Title: A0A0D3EFG5 (Formate dehydrogenase, mitochondrial), Brassica oleracea

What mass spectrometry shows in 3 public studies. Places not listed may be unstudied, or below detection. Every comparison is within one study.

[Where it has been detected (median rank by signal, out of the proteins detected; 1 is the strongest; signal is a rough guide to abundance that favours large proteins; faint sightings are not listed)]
  fermented cabbage (microbial community with Brassica oleracea)  rank 50 of 1000 (1 study)
  leaf  rank 480 of 5200 (1 study)

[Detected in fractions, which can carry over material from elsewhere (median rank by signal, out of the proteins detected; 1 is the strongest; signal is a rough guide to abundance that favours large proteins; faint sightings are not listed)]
  apoplast, extracellular vesicles  rank 55 of 890 (1 study)